Title: dcs-1 (m7GpppX diphosphatase), Caenorhabditis elegans [G5EFS4]

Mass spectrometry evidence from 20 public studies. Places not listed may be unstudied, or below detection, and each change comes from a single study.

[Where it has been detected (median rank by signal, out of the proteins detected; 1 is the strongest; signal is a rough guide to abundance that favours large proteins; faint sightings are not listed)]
* embryo [#840 of 1900 (1 study)]
* larva [#1400 of 3300 (1 study)]
* dauer larva [#1300 of 3100 (1 study)]
* L4 larva [#2100 of 6000 (1 study)]
* whole organism [#2000 of 4800 (4 studies, 1900 to 2800)]
* young adult [#2100 of 5200 (2 studies, 1900 to 2300)]
* whole body [#2200 of 5200 (6 studies, 1600 to 3000)]
* gonad [#1600 of 2700 (1 study)]
* gravid adult [#2100 of 3400 (1 study)]
* whole animal [#2600 of 5000 (3 studies, 2200 to 3000)]

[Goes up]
* insoluble fraction of lysate from non-synchronized hsp-17 deletion Caenorhabditis elegans heated at 37 °C; added Sip1 vs no added chaperone: 2.7-fold (n=4)

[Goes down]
* insoluble fraction of lysate from non-synchronized hsp-17 deletion Caenorhabditis elegans heated at 37 °C; added Hsp16.2 vs no added chaperone: 2.2-fold (n=4)